BT_3963, Glycoside hydrolase family 92, Bacteroides thetaiotaomicron

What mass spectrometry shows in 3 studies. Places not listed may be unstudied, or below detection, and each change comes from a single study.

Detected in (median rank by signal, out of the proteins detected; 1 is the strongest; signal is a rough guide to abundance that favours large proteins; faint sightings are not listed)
  cultured cells (Bacteroides thetaiotaomicron with Agathobacter rectalis) | no. 810 of 2000 (1 study)
  cultured cells | no. 910 of 2000 (3 studies, 460 to 1100)

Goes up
  rokA deletion in ppGpp0 background vs ppGpp0 alone, in whole cells of Bacteroides thetaiotaomicron VPI-5482: 1.6x (n=6)

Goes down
  BT1221 (G6PDH) deletion vs wild type, in whole cells of Bacteroides thetaiotaomicron VPI-5482: 1.7x (n=6)